Homo sapiens CFL1, Cofilin-1 (entries 1 to 281 of 1691)

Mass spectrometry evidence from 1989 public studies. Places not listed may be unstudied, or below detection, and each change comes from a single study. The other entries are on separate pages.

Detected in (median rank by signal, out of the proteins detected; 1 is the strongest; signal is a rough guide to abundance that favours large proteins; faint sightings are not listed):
- LX-2 cells — rank 4 of 7300 (2 studies, 2 to 6)
- mature monocyte-derived dendritic cells (Homo sapiens with human herpesvirus 2) — rank 4 of 3800 (1 study)
- microglia — rank 6 of 7200 (1 study)
- Merkel cell carcinoma xenograft tumor (Homo sapiens with Mus musculus) — rank 8 of 11000 (1 study)
- telencephalic organoids — rank 7 of 5900 (1 study)
- double-positive cells — rank 7 of 5800 (1 study)
- neurons — rank 7 of 5800 (1 study)
- SCaBER cells — rank 7 of 5400 (1 study)
- monocyte-derived mature dendritic cells (Homo sapiens with Human alphaherpesvirus 2) — rank 7 of 3900 (1 study)
- leukemic stem/progenitor cells — rank 10 of 7800 (1 study)
- iPSC-derived astrocytes (Homo sapiens with JC polyomavirus) — rank 10 of 7600 (1 study)
- pancreatic cancer cell lines — rank 8 of 3500 (1 study)
- lymphoma cell lines — rank 13 of 9100 (1 study)
- jejunal enterocytes — rank 11 of 6200 (1 study)
- mobilized peripheral blood CD34+ cells — rank 13 of 8300 (1 study)
- monocyte-derived mature dendritic cells (Homo sapiens with Human alphaherpesvirus 1) — rank 9 of 3900 (1 study)
- lung microvascular endothelial cells — rank 10 of 4600 (1 study)
- hematopoietic stem cells — rank 9 of 3500 (1 study)
- NT2 cells — rank 12 of 6100 (2 studies, 10 to 15)
- iPSC-derived dopaminergic neurons — rank 15 of 8800 (1 study)
- gingival fibroblasts (Homo sapiens with Human alphaherpesvirus 1) — rank 12 of 5200 (1 study)
- limbal epithelial stem cells — rank 11 of 4100 (1 study)
- HMEC-1 cells — rank 10 of 3300 (1 study)
- intrahepatic cholangiocarcinoma cell lines — rank 9 of 2700 (1 study)
- hTERT RPE-1 cells — rank 15 of 7100 (3 studies, 11 to 62)
- iPSC-derived midbrain progenitor cells — rank 15 of 6700 (1 study)
- CD4+CCR6+ T cells — rank 13 of 5000 (1 study)
- MUTZ-3 cells — rank 12 of 4200 (1 study)
- EA.hy926 cells — rank 16 of 7900 (2 studies, 16 to 17)
- endothelial colony forming cells — rank 17 of 8300 (1 study)
- memory T cells — rank 14 of 5500 (1 study)
- monocyte-derived mature dendritic cells — rank 12 of 3900 (1 study)
- mature monocyte-derived dendritic cells (Homo sapiens with human herpesvirus 1) — rank 12 of 3800 (1 study)
- stem cell-derived islets — rank 14 of 4700 (1 study)
- cardiac endothelial cells — rank 19 of 8400 (1 study)
- mature monocyte-derived dendritic cells — rank 13 of 3800 (1 study)
- iPSC-derived midbrain dopaminergic neurons — rank 18 of 6800 (2 studies, 9 to 26)
- PANC-1 and stellate cell co-culture — rank 10 of 2200 (1 study)
- SU-DIPGXIII cells — rank 11 of 2600 (1 study)
- HEK293T cells (Homo sapiens with Severe acute respiratory syndrome coronavirus 2) — rank 16 of 5200 (1 study)
- dental pulp stem cells — rank 15 of 4400 (1 study)
- naive T cells — rank 17 of 5400 (1 study)
- HUVEC-CS cells — rank 18 of 5900 (1 study)
- AML blasts — rank 18 of 5800 (2 studies, 16 to 20)
- neural progenitor cells — rank 18 of 5700 (5 studies, 8 to 120)
- bone marrow mesenchymal progenitor cells — rank 14 of 3500 (1 study)
- HMC3 cells — rank 22 of 8200 (1 study)
- SQ20B cells — rank 14 of 3200 (1 study)
- jejunal mucosa — rank 20 of 6400 (1 study)
- NCI-H838 cells — rank 14 of 3100 (1 study)
- teratoma — rank 15 of 3400 (1 study)
- KG-1a cells — rank 20 of 6000 (1 study)
- chronic lymphocytic leukemia cells — rank 16 of 3800 (3 studies, 11 to 81)
- SK-N-BE(2)-C cells — rank 18 of 4700 (1 study)
- TT cells — rank 24 of 8100 (1 study)
- OVCAR-8 cells — rank 21 of 6000 (3 studies, 12 to 41)
- thymus — rank 15 of 3100 (1 study)
- MDA-MB-436 cells — rank 11 of 1600 (1 study)
- bone marrow — rank 17 of 3800 (2 studies, 11 to 23)
- HEL92.1.7 cells — rank 21 of 5800 (1 study)
- THP-1 macrophages — rank 19 of 4800 (11 studies, middle half 16 to 26)
- hepatic progenitor cells — rank 16 of 3400 (1 study)
- KARPAS-45 cells — rank 16 of 3400 (1 study)
- umbilical cord blood — rank 13 of 2200 (1 study)
- peripheral blood leukemia cells — rank 21 of 5600 (3 studies, 20 to 42)
- AC16 cells — rank 23 of 6500 (2 studies, 15 to 31)
- AGS cells — rank 21 of 5300 (3 studies, 21 to 28)
- ChiPS4 cells — rank 18 of 3900 (1 study)
- SK-MEL-147 cells — rank 26 of 8000 (1 study)
- KM12C cells — rank 24 of 6800 (1 study)
- HFF-1 cells — rank 20 of 4700 (4 studies, 13 to 87)
- MV4-11 cells — rank 24 of 6300 (6 studies, 15 to 170)
- JeKo-1 cells — rank 22 of 5500 (1 study)
- bone marrow stromal stem cells — rank 18 of 3700 (1 study)
- OCI-AML5 cells — rank 23 of 5900 (1 study)
- PANC-1 cells — rank 18 of 3800 (10 studies, middle half 14 to 23)
- NLF cells — rank 18 of 3600 (1 study)
- cortical neurons — rank 14 of 2200 (1 study)
- EGI-1 cells — rank 23 of 5800 (1 study)
- pancreatic ductal adenocarcinoma xenograft (Homo sapiens with Mus musculus) — rank 16 of 2800 (1 study)
- iPSC-derived neural stem cells (Homo sapiens with Dengue virus) — rank 12 of 1500 (1 study)
- A375 cells — rank 23 of 5500 (15 studies, middle half 16 to 28)
- low-grade serous ovarian carcinoma cell lines — rank 23 of 5500 (1 study)
- HGEK-16 gingival keratinocytes (Homo sapiens with Aggregatibacter aphrophilus with Aggregatibacter actinomycetemcomitans) — rank 18 of 3300 (1 study)
- CD34+ bone marrow cells — rank 20 of 4100 (1 study)
- OPM-2 cells — rank 29 of 8100 (1 study)
- MFM223 and MDA-MB-231 cells — rank 27 of 6900 (1 study)
- brain endothelial cells — rank 30 of 8500 (1 study)
- kidney endothelial cells — rank 30 of 8500 (1 study)
- THP-1 cells (Homo sapiens with Mycobacterium marinum) — rank 18 of 3100 (1 study)
- OMM2.5 cells — rank 19 of 3400 (1 study)
- HGEK-16 gingival keratinocytes (Homo sapiens with Aggregatibacter aphrophilus) — rank 19 of 3300 (1 study)
- ALL-SIL cells — rank 19 of 3300 (1 study)
- DAOY cells — rank 26 of 5900 (2 studies, 23 to 28)
- HK-2 cells — rank 22 of 4600 (2 studies, 21 to 24)
- LPS141 cells — rank 27 of 6600 (1 study)
- skin organoid epidermis — rank 28 of 7100 (1 study)
- hCMEC/D3 cells — rank 25 of 5500 (2 studies, 18 to 32)
- liver endothelial cells — rank 31 of 8400 (1 study)
- BT40 cells — rank 23 of 4600 (1 study)
- MRC-5 cells (Homo sapiens with Simian adenovirus Y25 with Severe acute respiratory syndrome coronavirus 2) — rank 26 of 5900 (1 study)
- naive B cells — rank 20 of 3300 (2 studies, 18 to 21)
- LGG275 astrocytoma cells — rank 25 of 5300 (1 study)
- SW620 cells — rank 24 of 5000 (6 studies, 17 to 40)
- brain organoids (Homo sapiens with Oropouche virus) — rank 25 of 5200 (1 study)
- A375R cells — rank 26 of 5600 (1 study)
- hepatocyte-like cells — rank 20 of 3300 (1 study)
- peripheral blood mononuclear cells — rank 27 of 5900 (5 studies, 13 to 760)
- SK-OV-3 cells — rank 20 of 3400 (6 studies, 8 to 70)
- MM.1S cells — rank 26 of 5400 (7 studies, 18 to 120)
- circulating osteoprogenitor cells — rank 19 of 2900 (1 study)
- induced regulatory T cells — rank 21 of 3500 (1 study)
- differentiated SH-SY5Y cells — rank 13 of 1300 (1 study)
- SH-SY5Y cells — rank 30 of 7100 (16 studies, middle half 22 to 53)
- CD34+ hematopoietic stem/progenitor cells — rank 30 of 7000 (1 study)
- SW480 cells — rank 29 of 6500 (9 studies, middle half 25 to 69)
- SKM-1 cells — rank 28 of 6000 (1 study)
- SK-BR-3 cells — rank 27 of 5600 (3 studies, 14 to 140)
- MM6 cells — rank 28 of 5900 (1 study)
- iPSC-derived cardiomyocyte differentiation culture — rank 24 of 4400 (1 study)
- CD4+ CAR-T cells — rank 26 of 5100 (1 study)
- HGEK-16 gingival keratinocytes (Homo sapiens with Aggregatibacter actinomycetemcomitans) — rank 21 of 3300 (1 study)
- trophectoderm-like cells — rank 34 of 8600 (1 study)
- tumor-associated macrophages — rank 25 of 4700 (2 studies, 12 to 38)
- RS4;11 cells — rank 28 of 5800 (1 study)
- OECM-1 cells — rank 30 of 6700 (1 study)
- lung endothelial cells — rank 34 of 8500 (1 study)
- SD-1 cells — rank 28 of 5700 (1 study)
- CD8+ T cells — rank 17 of 2100 (5 studies, 10 to 32)
- iPSC-derived macrophages — rank 25 of 4500 (4 studies, 17 to 100)
- NT2-D1 cells — rank 26 of 4800 (1 study)
- tumor interstitial fluid — rank 14 of 1400 (2 studies, 9 to 19)
- OCI-AML3 cells — rank 25 of 4300 (3 studies, 18 to 28)
- HSB-2 cells — rank 22 of 3300 (1 study)
- SW1990 cells — rank 32 of 7000 (1 study)
- melanoma tumor — rank 20 of 2700 (1 study)
- NBL-S cells — rank 24 of 3900 (1 study)
- H1299 cells — rank 33 of 7300 (3 studies, 29 to 200)
- RPMI-8226 cells — rank 27 of 4900 (3 studies, 16 to 83)
- OV81.2 cells — rank 33 of 7200 (1 study)
- dermal fibroblasts — rank 28 of 5300 (10 studies, middle half 21 to 40)
- EOL-1 cells — rank 30 of 5900 (1 study)
- DU145 cells — rank 31 of 6200 (2 studies, 26 to 36)
- aortic endothelial cells — rank 31 of 6100 (2 studies, 29 to 33)
- iPSC-derived microglia — rank 28 of 4800 (4 studies, 16 to 31)
- KG-1 cells — rank 31 of 6000 (1 study)
- ECRF24 cells — rank 23 of 3300 (1 study)
- Mono-Mac-6 cells — rank 31 of 6000 (1 study)
- BxPC-3 cells — rank 22 of 2800 (4 studies, 13 to 71)
- SET-2 cells — rank 31 of 5900 (1 study)
- Huh-7 Lunet cells — rank 21 of 2700 (1 study)
- NB4 cells — rank 28 of 4900 (2 studies, 25 to 32)
- SeAx cells — rank 24 of 3500 (1 study)
- HEK293A cells — rank 27 of 4400 (1 study)
- monocyte-derived macrophages — rank 24 of 3400 (11 studies, middle half 20 to 44)
- EBC-1 cells — rank 29 of 5000 (2 studies, 27 to 31)
- HUVEC — rank 32 of 6000 (7 studies, 10 to 220)
- monocytes (Homo sapiens with Zika virus) — rank 22 of 2800 (1 study)
- lung alveoli — rank 17 of 1700 (1 study)
- colon goblet cells — rank 34 of 6800 (1 study)
- iPSC-derived neural stem cells (Homo sapiens with Zika virus) — rank 16 of 1500 (1 study)
- RCC4 cells — rank 33 of 6300 (1 study)
- low-density neutrophils — rank 24 of 3200 (1 study)
- intermediate monocytes — rank 27 of 4100 (1 study)
- LP-1 cells — rank 38 of 8100 (1 study)
- PL-21 cells — rank 32 of 5700 (1 study)
- COR-L24 cells — rank 39 of 8500 (1 study)
- SK-N-SH cells (Homo sapiens with West Nile virus) — rank 24 of 3200 (1 study)
- JJN-3 cells — rank 39 of 8400 (1 study)
- SK-N-SH cells (Homo sapiens with Severe acute respiratory syndrome coronavirus 2) — rank 29 of 4600 (1 study)
- LS1034 cells — rank 38 of 7900 (1 study)
- Ishikawa cells — rank 32 of 5400 (2 studies, 27 to 36)
- UT-7 cells — rank 33 of 5900 (1 study)
- SK-HEP-1 cells — rank 26 of 3600 (1 study)
- SIG-M5 cells — rank 33 of 5800 (1 study)
- coronary artery endothelial cells — rank 24 of 3100 (3 studies, 14 to 220)
- adipose-derived stem cells — rank 24 of 3100 (1 study)
- ME-1 cells — rank 33 of 5800 (1 study)
- OCI-AML2 cells — rank 32 of 5200 (2 studies, 29 to 34)
- HFF-1 cells (Homo sapiens with Monkeypox virus) — rank 24 of 3000 (1 study)
- BJ-5ta cells — rank 35 of 6400 (1 study)
- HT-1080 cells — rank 31 of 5000 (5 studies, 14 to 73)
- JSQ-3 cells — rank 25 of 3300 (1 study)
- AC16 cells (Homo sapiens with Severe acute respiratory syndrome coronavirus 2) — rank 29 of 4400 (1 study)
- iPSC-derived neural stem cells — rank 17 of 1500 (1 study)
- jejunal enteroids — rank 36 of 6700 (1 study)
- prostate cancer organoids — rank 37 of 7100 (1 study)
- T cells — rank 27 of 3700 (7 studies, 8 to 53)
- Flp-In 293 cells — rank 39 of 7700 (1 study)
- PEER cells — rank 26 of 3400 (1 study)
- LOUCY cells — rank 27 of 3600 (1 study)
- Caki-1 cells — rank 21 of 2200 (3 studies, 19 to 100)
- blood outgrowth endothelial cells — rank 41 of 8300 (1 study)
- P12-ICHIKAWA cells — rank 26 of 3300 (1 study)
- WPMY-1 cells — rank 25 of 3100 (1 study)
- QH cells — rank 27 of 3500 (1 study)
- MRC-5 cells — rank 27 of 3500 (3 studies, 23 to 59)
- blood platelets — rank 20 of 1900 (3 studies, 17 to 36)
- conventional CD4+ T cells — rank 25 of 3000 (1 study)
- high-grade glioma — rank 27 of 3500 (2 studies, 14 to 40)
- SK-N-SH cells (Homo sapiens with Japanese encephalitis virus) — rank 26 of 3200 (1 study)
- A549 cells (Homo sapiens with Influenza B virus) — rank 34 of 5300 (1 study)
- LM3 cells — rank 34 of 5300 (1 study)
- pluripotent stem cell-derived neurons — rank 30 of 4100 (1 study)
- neuroepithelial stem cells — rank 27 of 3200 (1 study)
- umbilical vein endothelial cells — rank 30 of 4100 (6 studies, 9 to 45)
- activated CD4+ T cells — rank 28 of 3400 (1 study)
- SK-MEL-2 cells — rank 39 of 6600 (1 study)
- CD3+ T cells — rank 27 of 3100 (1 study)
- KGN cells — rank 31 of 4100 (3 studies, 15 to 36)
- C1R cells — rank 23 of 2200 (1 study)
- iPSC-derived myoblasts — rank 37 of 5700 (1 study)
- KURAMOCHI cells — rank 35 of 5100 (1 study)
- SW1463 cells — rank 46 of 8600 (1 study)
- BT-474 cells — rank 38 of 5800 (4 studies, 11 to 380)
- A549 cells (Homo sapiens with Simian adenovirus Y25 with Severe acute respiratory syndrome coronavirus 2) — rank 40 of 6400 (1 study)
- blastocyst — rank 38 of 5800 (1 study)
- monocytes — rank 27 of 2900 (4 studies, 22 to 33)
- SaOS-2 cells — rank 42 of 7000 (1 study)
- Ewing sarcoma cells — rank 43 of 7300 (1 study)
- regulatory T cells — rank 28 of 3100 (1 study)
- THP-1 cells — rank 34 of 4400 (18 studies, middle half 26 to 37)
- ES-2 cells — rank 35 of 4800 (1 study)
- mammary epithelial and breast cancer cell lines — rank 33 of 4300 (1 study)
- differentiated neural progenitor cells — rank 39 of 5900 (1 study)
- Capan-2 cells — rank 25 of 2400 (3 studies, 18 to 94)
- SUIT-2 cells — rank 24 of 2300 (2 studies, 19 to 30)
- T47D cells — rank 34 of 4300 (8 studies, middle half 28 to 55)
- intestinal organoid monolayers (Homo sapiens with microbial community) — rank 41 of 6300 (1 study)
- IMR-32 cells — rank 29 of 3200 (1 study)
- Jurkat cells — rank 36 of 5000 (20 studies, middle half 24 to 49)
- cerebral organoids — rank 38 of 5400 (9 studies, middle half 25 to 86)
- MOLT-16 cells — rank 30 of 3400 (1 study)
- RPTEC/TERT1 cells — rank 30 of 3300 (2 studies, 26 to 34)
- WM239A cells — rank 44 of 7200 (1 study)
- platelets — rank 29 of 3100 (7 studies, 9 to 57)
- HMy2.C1R cells — rank 46 of 7700 (1 study)
- MNT-1 cells — rank 40 of 5800 (2 studies, 21 to 59)
- PeTa cells — rank 32 of 3700 (1 study)
- H441 cells — rank 46 of 7600 (3 studies, 16 to 120)
- iPSC-derived neurons — rank 43 of 6600 (5 studies, 22 to 220)
- SEM cells — rank 48 of 8100 (1 study)
- DLD-1 cells — rank 33 of 3800 (9 studies, middle half 27 to 54)
- glioblastoma tumor — rank 30 of 3100 (1 study)
- BeWo b30 cells — rank 34 of 4000 (1 study)
- peripheral blood AML blasts — rank 40 of 5500 (1 study)
- AsPC-1 cells — rank 34 of 4000 (3 studies, 33 to 48)
- HPAF-II cells — rank 28 of 2700 (3 studies, 13 to 130)
- MCF7 cells — rank 35 of 4200 (36 studies, middle half 27 to 44)
- CD4+ T cells — rank 28 of 2700 (5 studies, 16 to 280)
- Panc 10.05 cells — rank 40 of 5500 (1 study)
- SK-N-BE(2) cells — rank 44 of 6600 (2 studies, 37 to 51)
- dorsolateral prefrontal cortex — rank 29 of 2800 (1 study)
- ascending colon — rank 26 of 2300 (1 study)
- MelJuSo cells — rank 39 of 5000 (2 studies, 29 to 49)
- luminal progenitor cells — rank 42 of 5800 (1 study)
- 143B cells — rank 37 of 4500 (1 study)
- liver sinusoidal endothelial cells — rank 46 of 6800 (1 study)
- BLM cells — rank 49 of 7700 (1 study)
- dermal lymphatic endothelial cells — rank 38 of 4600 (1 study)
- BEAS-2B cells — rank 28 of 2500 (3 studies, 20 to 46)
- MDA-MB-231 cells — rank 36 of 4100 (40 studies, middle half 24 to 77)
- PLB-985 cells — rank 43 of 5900 (1 study)
- Hs68 cells — rank 19 of 1200 (1 study)
- HL-60 cells — rank 38 of 4600 (6 studies, 11 to 53)
- HPB-ALL cells — rank 32 of 3200 (1 study)
- SUM159PT cells — rank 42 of 5600 (6 studies, 15 to 140)
- pancreatic stellate cells — rank 29 of 2600 (2 studies, 9 to 49)
- SUP-T1 cells — rank 30 of 2700 (2 studies, 23 to 36)
- transplanted colon organoids — rank 39 of 4700 (1 study)
- hippocampal graft (Homo sapiens with Mus musculus) — rank 50 of 7600 (1 study)
- VL-17A cells — rank 45 of 6100 (1 study)
- HGEK-16 gingival keratinocytes — rank 32 of 3100 (1 study)
- ML-2 cells — rank 44 of 5800 (1 study)
- 3D intestinal model — rank 19 of 1100 (1 study)
- Caco-2 cells — rank 39 of 4500 (7 studies, 15 to 130)
- hTERT-BJ-5ta fibroblasts — rank 28 of 2300 (1 study)
- OVCAR-3 cells — rank 50 of 7300 (3 studies, 44 to 120)
- SW48 cells — rank 34 of 3400 (1 study)
- NCI-H2030 cells — rank 44 of 5600 (2 studies, 32 to 56)
- HLE-B3 cells — rank 40 of 4600 (1 study)